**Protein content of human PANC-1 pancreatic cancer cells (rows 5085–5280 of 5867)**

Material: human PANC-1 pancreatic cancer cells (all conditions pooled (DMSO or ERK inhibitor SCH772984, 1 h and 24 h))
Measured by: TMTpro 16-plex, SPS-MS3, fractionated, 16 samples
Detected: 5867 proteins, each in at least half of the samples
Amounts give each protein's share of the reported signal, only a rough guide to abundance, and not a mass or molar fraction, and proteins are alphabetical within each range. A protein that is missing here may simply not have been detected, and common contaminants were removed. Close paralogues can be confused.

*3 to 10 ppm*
Gene	Protein id	Description
ABCA3	Q99758	Phospholipid-transporting ATPase ABCA3
ABHD15	Q6UXT9	Protein ABHD15
AGPAT4	Q9NRZ5	1-acyl-sn-glycerol-3-phosphate acyltransferase delta
ANKRD11	Q6UB99	Ankyrin repeat domain-containing protein 11
APBB2	Q92870	Amyloid beta precursor protein binding family B member 2
ARL13B	Q3SXY8	ADP-ribosylation factor-like protein 13B
ARL5B	Q96KC2	ADP-ribosylation factor-like protein 5B
ARSB	P15848	Arylsulfatase B
ATF6B	Q99941	Cyclic AMP-dependent transcription factor ATF-6 beta
ATP11B	Q9Y2G3	Phospholipid-transporting ATPase IF
B4GALT4	O60513	Beta-1,4-galactosyltransferase 4
B4GALT7	Q9UBV7	Beta-1,4-galactosyltransferase 7
B4GAT1	O43505	Beta-1,4-glucuronyltransferase 1
BLOC1S3	Q6QNY0	Biogenesis of lysosome-related organelles complex 1 subunit 3
BMPR1A	P36894	Bone morphogenetic protein receptor type-1A
BRD1	O95696	Bromodomain-containing protein 1
C2CD3	Q4AC94	C2 domain-containing protein 3
C2orf76	Q3KRA6	UPF0538 protein C2orf76
C3orf38	Q5JPI3	Uncharacterized protein C3orf38
C9orf40	Q8IXQ3	Uncharacterized protein C9orf40
CAMSAP1	Q5T5Y3	Calmodulin-regulated spectrin-associated protein 1
CCDC92	Q53HC0	Coiled-coil domain-containing protein 92
CDC7	O00311	Cell division cycle 7-related protein kinase
CENPN	Q96H22	Centromere protein N
CHD5	Q8TDI0	Chromodomain-helicase-DNA-binding protein 5
CHMP6	Q96FZ7	Charged multivesicular body protein 6
CHPF2	Q9P2E5	Chondroitin sulfate glucuronyltransferase
CHST12	Q9NRB3	Carbohydrate sulfotransferase 12
CLN6	Q9NWW5	Ceroid-lipofuscinosis neuronal protein 6
CMTM7	Q96FZ5	CKLF-like MARVEL transmembrane domain-containing protein 7
CNEP1R1	Q8N9A8	Nuclear envelope phosphatase-regulatory subunit 1
CNOT6	Q9ULM6	CCR4-NOT transcription complex subunit 6
COMMD2	Q86X83	COMM domain-containing protein 2
COQ7	Q99807	NADPH-dependent 3-demethoxyubiquinone 3-hydroxylase, mitochondrial
CUTC	Q9NTM9	Copper homeostasis protein cutC homolog
CYB5R4	Q7L1T6	Cytochrome b5 reductase 4
CYTH1	Q15438	Cytohesin-1
DAB2IP	Q5VWQ8	Disabled homolog 2-interacting protein
DCUN1D4	Q92564	DCN1-like protein 4
DHDDS	Q86SQ9	Dehydrodolichyl diphosphate synthase complex subunit DHDDS
DIP2A	Q14689	Disco-interacting protein 2 homolog A
DMAC2	Q9NW81	Distal membrane-arm assembly complex protein 2
DNAJC30	Q96LL9	DnaJ homolog subfamily C member 30, mitochondrial
DNLZ	Q5SXM8	DNL-type zinc finger protein
DOCK2	Q92608	Dedicator of cytokinesis protein 2
DPH3	Q96FX2	Diphthamide biosynthesis protein 3
DPH5	Q9H2P9	Diphthine methyl ester synthase
DPM3	Q9P2X0	Dolichol-phosphate mannosyltransferase subunit 3
EBAG9	O00559	Receptor-binding cancer antigen expressed on SiSo cells
EEF1AKMT1	Q8WVE0	EEF1A lysine methyltransferase 1
ELFN1	P0C7U0	Protein ELFN1
ELOVL1	Q9BW60	Very long chain fatty acid elongase 1
ESPL1	Q14674	Separin
FAM3A	P98173	Protein FAM3A
FBXO5	Q9UKT4	F-box only protein 5
FCHSD1	Q86WN1	F-BAR and double SH3 domains protein 1
FEZ2	Q9UHY8	Fasciculation and elongation protein zeta-2
FOXA2	Q9Y261	Hepatocyte nuclear factor 3-beta
FOXJ3	Q9UPW0	Forkhead box protein J3
FUOM	A2VDF0	Fucose mutarotase
GLRX2	Q9NS18	Glutaredoxin-2, mitochondrial
GPR180	Q86V85	Integral membrane protein GPR180
GXYLT1	Q4G148	Glucoside xylosyltransferase 1
HAUS8	Q9BT25	HAUS augmin-like complex subunit 8
HDHD2	Q9H0R4	Haloacid dehalogenase-like hydrolase domain-containing protein 2
HINT3	Q9NQE9	Adenosine 5'-monophosphoramidase HINT3
HMGXB4	Q9UGU5	HMG domain-containing protein 4
HOXB6	P17509	Homeobox protein Hox-B6
IFITM2	Q01629	Interferon-induced transmembrane protein 2
IFT43	Q96FT9	Intraflagellar transport protein 43 homolog
IFT70B/IFT70A	Q8N4P2	Intraflagellar transport protein 70B
ING2	Q9H160	Inhibitor of growth protein 2
KATNAL1	Q9BW62	Katanin p60 ATPase-containing subunit A-like 1
KBTBD4	Q9NVX7	Kelch repeat and BTB domain-containing protein 4
KIF2B	Q8N4N8	Kinesin-like protein KIF2B
KMO	O15229	Kynurenine 3-monooxygenase
KMT2D	O14686	Histone-lysine N-methyltransferase 2D
LARP6	Q9BRS8	La-related protein 6
LCMT2	O60294	tRNA wybutosine-synthesizing protein 4
LDAF1	Q96B96	Lipid droplet assembly factor 1
LIX1L	Q8IVB5	LIX1-like protein
LONRF2	Q1L5Z9	LON peptidase N-terminal domain and RING finger protein 2
LPIN2	Q92539	Phosphatidate phosphatase LPIN2
LYST	Q99698	Lysosomal-trafficking regulator
MAD2L1BP	Q15013	MAD2L1-binding protein
MAP3K6	O95382	Mitogen-activated protein kinase kinase kinase 6
MED22	Q15528	Mediator of RNA polymerase II transcription subunit 22
MED28	Q9H204	Mediator of RNA polymerase II transcription subunit 28
MEF2D	Q14814	Myocyte-specific enhancer factor 2D
METTL9	Q9H1A3	Protein-L-histidine N-pros-methyltransferase
MFSD4B	Q5TF39	Sodium-dependent glucose transporter 1
MKNK1	Q9BUB5	MAP kinase-interacting serine/threonine-protein kinase 1
MRFAP1	Q9Y605	MORF4 family-associated protein 1
MRM1	Q6IN84	rRNA methyltransferase 1, mitochondrial
MRPL54	Q6P161	Large ribosomal subunit protein mL54
MRS2	Q9HD23	Magnesium transporter MRS2 homolog, mitochondrial
MTIF3	Q9H2K0	Translation initiation factor IF-3, mitochondrial
MTNAP1	Q9BSJ5	Mitochondrial nucleoid-associated protein 1
MTRES1	Q9P0P8	Mitochondrial transcription rescue factor 1
MYL9	P24844	Myosin regulatory light polypeptide 9
MYSM1	Q5VVJ2	Deubiquitinase MYSM1
NEK3	P51956	Serine/threonine-protein kinase Nek3
NHLRC3	Q5JS37	NHL repeat-containing protein 3
NME4	O00746	Nucleoside diphosphate kinase, mitochondrial
NOCT	Q9UK39	Nocturnin
OGFRL1	Q5TC84	Opioid growth factor receptor-like protein 1
OSBP2	Q969R2	Oxysterol-binding protein 2
OSCP1	Q8WVF1	Protein OSCP1
OXNAD1	Q96HP4	Oxidoreductase NAD-binding domain-containing protein 1
PAGR1	Q9BTK6	PAXIP1-associated glutamate-rich protein 1
PARS2	Q7L3T8	Probable proline--tRNA ligase, mitochondrial
PBLD	P30039	Phenazine biosynthesis-like domain-containing protein
PDE6D	O43924	Retinal rod rhodopsin-sensitive cGMP 3',5'-cyclic phosphodiesterase subunit delta
PDIK1L	Q8N165	Serine/threonine-protein kinase PDIK1L
PEX6	Q13608	Peroxisomal ATPase PEX6
PIAS1	O75925	E3 SUMO-protein ligase PIAS1
PIK3CA	P42336	Phosphatidylinositol 4,5-bisphosphate 3-kinase catalytic subunit alpha isoform
PJA2	O43164	E3 ubiquitin-protein ligase Praja-2
PKP4	Q99569	Plakophilin-4
PLXND1	Q9Y4D7	Plexin-D1
PNPLA8	Q9NP80	Calcium-independent phospholipase A2-gamma
POLR3K	Q9Y2Y1	DNA-directed RNA polymerase III subunit RPC10
POSTN	Q15063	Periostin
PPM1H	Q9ULR3	Protein phosphatase 1H
PPP2R2D	Q66LE6	Serine/threonine-protein phosphatase 2A 55 kDa regulatory subunit B delta isoform
PRELID1	Q9Y255	PRELI domain-containing protein 1, mitochondrial
PRKD1	Q15139	Serine/threonine-protein kinase D1
PRR12	Q9ULL5	Proline-rich protein 12
RAB4B	P61018	Ras-related protein Rab-4B
RAB5IF	Q9BUV8	GEL complex subunit OPTI
RAD1	O60671	Cell cycle checkpoint protein RAD1
RAD51	Q06609	DNA repair protein RAD51 homolog 1
RBM45	Q8IUH3	RNA-binding protein 45
RC3H1	Q5TC82	Roquin-1
RCCD1	A6NED2	RCC1 domain-containing protein 1
RHBDF2	Q6PJF5	Inactive rhomboid protein 2
RNF7	Q9UBF6	RING-box protein 2
RNPC3	Q96LT9	RNA-binding region-containing protein 3
RREB1	Q92766	Ras-responsive element-binding protein 1
RTL8A	Q9BWD3	Retrotransposon Gag-like protein 8A
SAP30	O75446	Histone deacetylase complex subunit SAP30
SCLT1	Q96NL6	Sodium channel and clathrin linker 1
SDHAF3	Q9NRP4	Succinate dehydrogenase assembly factor 3, mitochondrial
SELENOH	Q8IZQ5	Selenoprotein H
SENP1	Q9P0U3	Sentrin-specific protease 1
SENP5	Q96HI0	Sentrin-specific protease 5
SENP6	Q9GZR1	Sentrin-specific protease 6
SEPTIN5	Q99719	Septin-5
SGO2	Q562F6	Shugoshin 2
SH2B1	Q9NRF2	SH2B adapter protein 1
SINHCAF	Q9NP50	SIN3-HDAC complex-associated factor
SLC19A1	P41440	Reduced folate transporter
SNX13	Q9Y5W8	Sorting nexin-13
SNX33	Q8WV41	Sorting nexin-33
SORT1	Q99523	Sortilin
SPAG17	Q6Q759	Sperm-associated antigen 17
SPG11	Q96JI7	Spatacsin
SPINDOC	Q9BUA3	Spindlin interactor and repressor of chromatin-binding protein
SPPL2A	Q8TCT8	Signal peptide peptidase-like 2A
STK11IP	Q8N1F8	Serine/threonine-protein kinase 11-interacting protein
STX2	P32856	Syntaxin-2
SUPT7L	O94864	STAGA complex 65 subunit gamma
SYS1	Q8N2H4	Protein SYS1 homolog
TAB2	Q9NYJ8	TGF-beta-activated kinase 1 and MAP3K7-binding protein 2
TATDN3	Q17R31	Deoxyribonuclease TATDN3
TBC1D22B	Q9NU19	TBC1 domain family member 22B
THTPA	Q9BU02	Thiamine-triphosphatase
TMEM128	Q5BJH2	Transmembrane protein 128
TMEM51	Q9NW97	Transmembrane protein 51
TMUB1	Q9BVT8	Transmembrane and ubiquitin-like domain-containing protein 1
TNFRSF10A	O00220	Tumor necrosis factor receptor superfamily member 10A
TNRC18	O15417	Trinucleotide repeat-containing gene 18 protein
TOP3B	O95985	DNA topoisomerase 3-beta-1
TOX2	Q96NM4	TOX high mobility group box family member 2
TRAPPC13	A5PLN9	Trafficking protein particle complex subunit 13
TRIAP1	O43715	TP53-regulated inhibitor of apoptosis 1
TRIM38	O00635	E3 ubiquitin-protein ligase TRIM38
TRIM59	Q8IWR1	Tripartite motif-containing protein 59
TRIM65	Q6PJ69	E3 ubiquitin-protein ligase TRIM65
TRPS1	Q9UHF7	Zinc finger transcription factor Trps1
TTYH3	Q9C0H2	Protein tweety homolog 3
TUT1	Q9H6E5	Speckle targeted PIP5K1A-regulated poly(A) polymerase
TXNRD3	Q86VQ6	Thioredoxin reductase 3
UBE2B	P63146	Ubiquitin-conjugating enzyme E2 B
UBTD1	Q9HAC8	Ubiquitin domain-containing protein 1
UGCG	Q16739	Ceramide glucosyltransferase
UPRT	Q96BW1	Uracil phosphoribosyltransferase homolog
WDR13	Q9H1Z4	WD repeat-containing protein 13
WWC2	Q6AWC2	Protein WWC2
YEATS2	Q9ULM3	YEATS domain-containing protein 2
ZDHHC17	Q8IUH5	Palmitoyltransferase ZDHHC17
ZKSCAN1	P17029	Zinc finger protein with KRAB and SCAN domains 1
ZNF252P-AS1	Q0IIN9	Putative uncharacterized protein ZNF252P-AS1
ZNF277	Q9NRM2	Zinc finger protein 277
ZNF581	Q9P0T4	Zinc finger protein 581
ZNF646	O15015	Zinc finger protein 646